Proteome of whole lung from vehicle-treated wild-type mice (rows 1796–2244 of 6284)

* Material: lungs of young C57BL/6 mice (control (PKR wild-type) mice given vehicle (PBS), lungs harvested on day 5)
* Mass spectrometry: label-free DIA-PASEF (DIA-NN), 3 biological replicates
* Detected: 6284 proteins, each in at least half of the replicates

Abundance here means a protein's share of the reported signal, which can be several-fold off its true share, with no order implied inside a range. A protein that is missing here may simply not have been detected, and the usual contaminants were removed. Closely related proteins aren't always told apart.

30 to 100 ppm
* Abcb1a
* Abcf1
* Abhd5
* Acad12
* Acad8
* Acot13
* Acsl4
* Acy1
* Ada
* Adam10
* Adh7
* Adss1
* Afap1l1
* Afg3l2
* Agt
* Akap13
* Akr1b10
* Ank1
* Ank3
* Ankrd44
* Anxa9
* Ap1g1
* Ap3b1
* Ap3d1
* Apoo
* App
* Aqp5
* Arf6
* Arfip1
* Arhgap18
* Arhgap31
* Arid1a
* Arpc5
* Art3
* Asl
* Asns
* Aspscr1
* Atg16l1
* Atp5me
* Bag1
* Bag3
* Banf1
* Bclaf1
* Blmh
* Bola2
* Bpgm
* Bsg
* Btf3
* C5
* C8b
* Cab39l
* Camk1
* Caprin1
* Caskin2
* Casq2
* Cc2d1b
* Ccar2
* Ccdc124
* Ccdc141
* Ccdc9
* Ccs
* Cd9
* Cd93
* Cdc40
* Cdc42bpa
* Cdc42bpb
* Cdhr4
* Cdk6
* Cdkn2c
* Cemip2
* Cep170
* Cept1
* Ces1
* Cfb
* Cfl2
* Chd4
* Chia
* Chmp1a
* Chmp2a
* Cmbl
* Cnp
* Coasy
* Cobll1
* Cog5
* Col12a1
* Col14a1
* Col15a1
* Col1a1
* Cops8
* Cox5b
* Cpn2
* Cpox
* Crat
* Creld2
* Crkl
* Crocc
* Crym
* Cryz
* Csnk1a1
* Csnk1e
* Csnk2a1
* Cstf2
* Ctsb
* Cul5
* Cwc15
* Cyb5b
* Cygb
* Cyria
* Czib
* Daam1
* Dad1
* Dazap1
* Dcaf7
* Dctn4
* Dcxr
* Dglucy
* Dguok
* Dhrs7
* Dnaaf5
* Dnaja3
* Dock4
* Dpf2
* Dpp8
* Dpysl4
* Drg1
* Drg2
* Dusp23
* Dync1li2
* Ecm1
* Eea1
* Efemp1
* Efhc1
* Eif2a
* Eif2s3x
* Eif4e
* Elmo1
* Eln
* Elp3
* Emc2
* Eno3
* Entpd1
* Epb41
* Epn2
* Eps15
* Erbin
* Erlin2
* Ermp1
* Ero1a
* Exosc4
* F11r
* F2
* Fam114a1
* Fbxo7
* Fetub
* Fkbp1a
* Fkbp3
* Fmod
* Fnbp1l
* Foxk1
* Frmd8
* Fscn1
* Fuca1
* Gab1
* Galk2
* Gca
* Gcc1
* Gde1
* Gfm1
* Gls
* Gmppa
* Gphn
* Gpihbp1
* Gripap1
* Grk2
* Grk5
* Gsdmd
* Gstk1
* Gtf2i
* Guk1
* Gvin1
* Gys1
* H1-4
* Habp4
* Hacd3
* Hbb-y
* Hcfc1
* Hdhd3
* Hdhd5
* Hectd3
* Hexb
* Hnmt
* Htra2
* Iars1
* Idi1
* Igkv10-96
* Igkv3-7
* Iigp1
* Ilkap
* Impdh1
* Inpp5a
* Itih4
* Jak2
* Jchain
* Kank4
* Kdm3b
* Klc3
* Kmt2d
* Kpna4
* Limd1
* Lims2
* Lipa
* Lmod1
* Lrch1
* Lrch3
* Lsm1
* Ltbp1
* Ltbp2
* Luc7l3
* Lypla1
* Macrod1
* Man2b2
* Map1lc3b
* Map2k1
* Map2k3
* Mapre2
* Mars1
* Mbd2
* Mbnl2
* Mcrip1
* Mdp1
* Me2
* Metap2
* Mgll
* Mia2
* Mkrn2
* Mlec
* Mmab
* Mogs
* Mpp1
* Mpst
* Mrpl39
* Mrps28
* Myadm
* Myo1g
* Myom2
* Myoz2
* Nadk2
* Naglu
* Nans
* Nars1
* Nceh1
* Nck2
* Nckap1
* Ncstn
* Ndrg1
* Ndrg2
* Ndufs6
* Ndufs7
* Nek7
* Nelfb
* Nfs1
* Nfyc
* Nhlrc2
* Nit2
* Nmi
* Npr3
* Nptn
* Nsdhl
* Nsun2
* Nup214
* Nup43
* Nutf2
* Odf2
* Opa1
* Osbp
* Otud7b
* Pacsin3
* Pafah1b2
* Paip1
* Pak2
* Palm
* Palmd
* Parp3
* Pcolce
* Pctp
* Pdap1
* Pde3a
* Pef1
* Pfkfb2
* Pgm3
* Pgp
* Pheta2
* Phf5a
* Phgdh
* Pip4k2a
* Pitpnc1
* Pkp4
* Plcb1
* Plcb4
* Plcd1
* Plcg1
* Pld3
* Plod3
* Plscr3
* Pltp
* Pml
* Pmpca
* Poglut1
* Polr2h
* Pomp
* Ppa1
* Ppcs
* Ppil6
* Ppm1a
* Ppm1g
* Ppme1
* Ppp1r12b
* Ppp1r14c
* Ppp1r9b
* Ppp2r5a
* Ppp4c
* Prkag1
* Prkcd
* Prpf6
* Prrc2c
* Ptges2
* Ptges3
* Ptk7
* Ptpn23
* Pwp1
* Pxdn
* Q9CWU4 UPF0690 protein C1orf52 homolog
* Rab18
* Rab23
* Rab35
* Rab4b
* Rab5a
* Rab9a
* Rangap1
* Rap1gds1
* Rbm12
* Rbm17
* Rcn1
* Reck
* Reep6
* Relch
* Retreg3
* Rgl2
* Rmdn1
* Rnf31
* Rpia
* Rps6ka4
* Rptor
* Rragc
* Samm50
* Sar1b
* Sart1
* Scamp2
* Scamp3
* Scfd2
* Scrn3
* Sec11a
* Sec16a
* Sec23b
* Sec23ip
* Seh1l
* Selenom
* Sf3a1
* Sftpd
* Sh3bp1
* Skic2
* Skt
* Slc12a2
* Slc12a9
* Slc25a1
* Slc25a12
* Smarca4
* Smarca5
* Smarcb1
* Snap29
* Snrpa1
* Snx27
* Snx7
* Snx9
* Spon1
* Srp68
* Stab1
* Stat6
* Stk25
* Stk38
* Stk4
* Stt3b
* Stx12
* Stxbp1
* Stxbp3
* Sun1
* Sun2
* Supt5h
* Synj2bp
* Tanc1
* Tecr
* Thnsl2
* Thrap3
* Tial1
* Timm44
* Tln2
* Tns2
* Tom1l1
* Tomm34
* Tp53bp2
* Tppp
* Trim23
* Triobp
* Tsc22d2
* Ttc7b
* Ttn
* Tuba8
* Tubb6
* Txndc12
* Txndc17
* Uba6
* Ubr4
* Ufm1
* Ugp2
* Unc119b
* Uqcr10
* Usp15
* Usp6nl
* Usp8
* Uvrag
* Vamp3
* Vapb
* Vbp1
* Vezf1
* Vmac
* Vps13c
* Vps16
* Vps33a
* Vps36
* Vps37c
* Vrk3
* Vwa8
* Wdr26
* Wdr44
* Wnk1
* Ybx3
* Zc3h7b
* Zc3hav1
* Znf326